**Splicing factor 3B subunit 6 (Sf3b6) in Mus musculus (entries 1 to 155 of 311)**

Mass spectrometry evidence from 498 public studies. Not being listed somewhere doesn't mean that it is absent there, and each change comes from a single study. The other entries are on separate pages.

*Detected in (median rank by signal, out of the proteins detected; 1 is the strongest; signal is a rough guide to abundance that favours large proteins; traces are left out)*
- MEF cells | rank 390 of 5100 (1 study)
- J774A.1 cells | rank 440 of 5900 (1 study)
- pancreatic epithelial cells | rank 510 of 5400 (1 study)
- BMA3.1A7 cells | rank 640 of 5500 (1 study)
- marginal zone B cells | rank 650 of 4900 (1 study)
- splenic marginal zone B cells | rank 650 of 4900 (1 study)
- Hoxb8 progenitor cells | rank 650 of 4800 (1 study)
- pluripotent stem cells | rank 840 of 7000 (1 study)
- spinal cord stem cell cultures | rank 710 of 4900 (1 study)
- leukemia stem cells | rank 810 of 6100 (2 studies, 690 to 940)
- bone marrow inflammatory monocytes | rank 860 of 6700 (1 study)
- fetal liver HSPCs | rank 680 of 3800 (1 study)
- inhibitory forebrain neurons | rank 720 of 3800 (1 study)
- pancreatic cancer organoids | rank 850 of 5100 (1 study)
- hematopoietic progenitor cells | rank 980 of 6600 (1 study)
- primary neurons | rank 1200 of 9200 (1 study)
- brain endothelial cells | rank 870 of 4900 (4 studies, 290 to 2400)
- Neuro-2a cells | rank 1000 of 6900 (3 studies, 520 to 1100)
- rod photoreceptors | rank 410 of 1100 (1 study)
- intestinal crypts | rank 840 of 4100 (1 study)
- Hepa 1-6 cells | rank 1200 of 7800 (1 study)
- thymus | rank 1200 of 7800 (3 studies, 820 to 2400)
- NCU10K cells | rank 810 of 3600 (1 study)
- small cell lung cancer cells | rank 1000 of 5700 (1 study)
- neural progenitor cells | rank 930 of 4600 (2 studies, 760 to 1100)
- cortical GFP-negative cells | rank 860 of 3900 (2 studies, 720 to 1000)
- intestinal epithelial cells | rank 1200 of 7300 (1 study)
- MIN6 cells | rank 1300 of 8300 (1 study)
- round spermatids | rank 1100 of 6100 (2 studies, 1000 to 1200)
- spermatogonia | rank 1100 of 5900 (2 studies, 1000 to 1200)
- neuroblastoma tumor | rank 1300 of 8200 (2 studies)
- retinal progenitor cells | rank 990 of 4700 (1 study)
- preCFU-E bone marrow progenitors | rank 960 of 4400 (1 study)
- spermatocytes | rank 1200 of 7000 (1 study)
- activated B cells | rank 1300 of 7800 (2 studies, 940 to 1600)
- activated T cells | rank 710 of 2300 (1 study)
- CD8+ T cells | rank 1200 of 6500 (15 studies, middle half 790 to 1500)
- cardiac outflow tract | rank 1200 of 6200 (1 study)
- embryonic stem cells | rank 1100 of 5000 (25 studies, middle half 980 to 1500)
- cortical neurons | rank 1200 of 6000 (5 studies, 920 to 3000)
- blood myeloid cells | rank 1200 of 6000 (1 study)
- bone marrow pro/pre-B cells | rank 1000 of 4200 (1 study)
- induced regulatory T cells | rank 980 of 3800 (1 study)
- CD4+ T cells | rank 1300 of 6600 (8 studies, middle half 1000 to 1700)
- astrocytes | rank 1300 of 6800 (2 studies, 770 to 1900)
- neural stem cells | rank 1000 of 4000 (3 studies, 710 to 1800)
- iKras PDAC cells | rank 1200 of 5100 (1 study)
- splenic red pulp macrophages | rank 1300 of 6400 (1 study)
- embryonic cerebral cortex | rank 1300 of 6200 (2 studies, 1100 to 1400)
- preMegE bone marrow progenitors | rank 1100 of 4200 (1 study)
- BV-2 cells | rank 1300 of 6100 (4 studies, 1300 to 2800)
- peritoneal macrophages | rank 1400 of 6800 (1 study)
- LSK hematopoietic stem and progenitor cells | rank 660 of 1500 (1 study)
- bone marrow | rank 1500 of 7600 (2 studies, 1200 to 1800)
- microglia | rank 1400 of 6100 (8 studies, middle half 880 to 1700)
- small intestine epithelium | rank 1100 of 4200 (2 studies, 970 to 1300)
- cerebral microvessels | rank 850 of 2300 (1 study)
- lung adenocarcinoma cells | rank 1300 of 5500 (1 study)
- blood progenitor cells | rank 1600 of 8300 (1 study)
- granulosa cells | rank 1000 of 3200 (1 study)
- γδT17 cells | rank 1400 of 6100 (1 study)
- somites | rank 1600 of 7500 (1 study)
- CGR8 cells | rank 1400 of 6000 (1 study)
- lung fibroblasts | rank 1500 of 7100 (1 study)
- activated splenocytes | rank 1300 of 5000 (1 study)
- neocortex | rank 1300 of 5100 (1 study)
- Pfa1 cells | rank 1200 of 4100 (1 study)
- cancer-associated fibroblasts | rank 1400 of 5500 (1 study)
- spleen | rank 1500 of 6600 (11 studies, middle half 1300 to 2700)
- kidney glomerulus | rank 1800 of 8800 (1 study)
- spleen B cells | rank 1500 of 5900 (2 studies, 1400 to 1500)
- B cells | rank 1500 of 6000 (3 studies, 1400 to 3600)
- cone photoreceptors | rank 650 of 1100 (1 study)
- pancreatic cancer cells | rank 1700 of 7100 (1 study)
- blastocyst | rank 1300 of 4300 (4 studies, 1000 to 1700)
- naive CD4+ T cells | rank 1100 of 3100 (1 study)
- T-cell blasts | rank 1300 of 4100 (1 study)
- splenic CD4+ T cells | rank 820 of 1700 (1 study)
- spleen T cells | rank 1200 of 3300 (1 study)
- anterior presomitic mesoderm | rank 1700 of 7500 (1 study)
- pancreas | rank 1700 of 7400 (2 studies, 1500 to 2000)
- T cells | rank 1600 of 6100 (3 studies, 1100 to 2100)
- Th2 cells | rank 1700 of 7200 (2 studies, 400 to 3000)
- glomerulus | rank 1600 of 6200 (4 studies, 880 to 2900)
- posterior presomitic mesoderm | rank 1800 of 7400 (1 study)
- Ba/F3 cells | rank 1500 of 4900 (3 studies, 1300 to 1800)
- MutuDC cells | rank 1700 of 6400 (1 study)
- embryonic fibroblasts | rank 1700 of 6400 (23 studies, middle half 1100 to 2200)
- mast cells | rank 1700 of 6600 (1 study)
- kidney medullary cells | rank 1400 of 4200 (1 study)
- head | rank 1600 of 5800 (1 study)
- pre-B cells | rank 1200 of 3000 (2 studies, 990 to 1400)
- Hoxb8-derived macrophages | rank 1600 of 5100 (2 studies, 1500 to 1600)
- colon epithelium (Mus musculus with Citrobacter rodentium) | rank 1700 of 6300 (1 study)
- hepatocytes | rank 1800 of 6600 (3 studies, 1200 to 3200)
- naive CD8+ T cells | rank 1500 of 4700 (2 studies, 470 to 2600)
- cerebellum | rank 1800 of 6300 (6 studies, 1200 to 2400)
- Hoxb8-FL cells | rank 1100 of 2600 (1 study)
- colon | rank 1800 of 6100 (6 studies, 1000 to 2200)
- Paneth cells (Mus musculus with Salmonella enterica) | rank 1500 of 4600 (1 study)
- cultured microglia | rank 1900 of 7000 (1 study)
- CLU177 cells | rank 1500 of 4100 (1 study)
- Hoxb8-derived neutrophils | rank 1400 of 3900 (1 study)
- primary myoblasts | rank 1600 of 5000 (2 studies, 1200 to 2000)
- mIMCD-3 cells | rank 1600 of 5100 (2 studies, 450 to 2800)
- gastruloids | rank 1600 of 5000 (1 study)
- ovary | rank 1900 of 6900 (2 studies)
- stomach | rank 2000 of 7700 (3 studies, 1900 to 3300)
- cytotoxic T cells | rank 1900 of 6600 (5 studies, 1400 to 2000)
- testis | rank 1800 of 5900 (7 studies, 810 to 2300)
- glomeruli | rank 2300 of 9700 (1 study)
- small intestine | rank 1800 of 6000 (2 studies, 780 to 2900)
- large intestine | rank 2000 of 7300 (1 study)
- mammary tumor cells | rank 1300 of 2800 (2 studies, 1200 to 1300)
- RAW264.7 cells | rank 1800 of 5300 (3 studies, 680 to 2500)
- macrophages | rank 1800 of 5500 (2 studies, 1500 to 2100)
- forebrain excitatory neurons | rank 1700 of 4700 (1 study)
- retina | rank 1600 of 4500 (12 studies, middle half 1300 to 2100)
- intestinal organoids | rank 1800 of 5300 (2 studies, 1400 to 2200)
- skin fibroblasts | rank 1800 of 5400 (1 study)
- visceral adipose tissue | rank 2000 of 6400 (2 studies, 1500 to 2500)
- NIH-3T3 cells | rank 1800 of 5300 (6 studies, 1300 to 3800)
- muscle satellite cells | rank 1300 of 2700 (1 study)
- IMG microglial cells | rank 2200 of 7700 (2 studies, 1700 to 2800)
- subcutaneous adipose tissue | rank 2000 of 6200 (2 studies, 1400 to 2600)
- Paneth cells | rank 1700 of 4600 (1 study)
- AML12 cells | rank 1600 of 4100 (3 studies, 1400 to 2200)
- immortalized bone marrow-derived macrophages | rank 1800 of 4800 (4 studies, 660 to 2600)
- mini-oocytes | rank 2000 of 6000 (1 study)
- fibroblasts | rank 2100 of 6400 (2 studies, 1800 to 2400)
- muscle stem cells | rank 2000 of 5900 (2 studies, 1100 to 3000)
- morula | rank 1700 of 4300 (2 studies, 1400 to 2100)
- bone marrow-derived macrophages | rank 2100 of 6200 (8 studies, middle half 1900 to 2400)
- spinal cord macrophages | rank 2400 of 8400 (1 study)
- jejunum | rank 2000 of 5400 (3 studies, 1800 to 3200)
- neural retina | rank 2100 of 6200 (2 studies, 1700 to 2600)
- calvarial osteoblasts | rank 1900 of 4800 (1 study)
- pericytes | rank 1900 of 5000 (1 study)
- Pfa1 embryonic fibroblasts | rank 1400 of 2800 (1 study)
- LLC cells | rank 2000 of 5500 (1 study)
- ML-1 cells | rank 2300 of 7000 (1 study)
- sublingual gland | rank 1700 of 3900 (1 study)
- lung tumor | rank 2000 of 5000 (2 studies, 1500 to 2400)
- lung | rank 2200 of 6300 (13 studies, middle half 1900 to 2500)
- peritoneal exudate cells | rank 1900 of 4700 (1 study)
- KP-1 cells | rank 1700 of 3600 (1 study)
- alveolar macrophages | rank 1800 of 4000 (1 study)
- kidney tubules | rank 2200 of 6100 (2 studies, 2100 to 2300)
- hippocampal neurons | rank 2500 of 8000 (1 study)
- aorta | rank 2000 of 4800 (1 study)
- KPK cells | rank 1800 of 3700 (1 study)
- kidney | rank 2200 of 5900 (15 studies, middle half 1900 to 2700)
- embryo head | rank 2500 of 7400 (1 study)
- gonadal adipose tissue | rank 2400 of 6400 (1 study)
- tendon | rank 1800 of 3600 (1 study)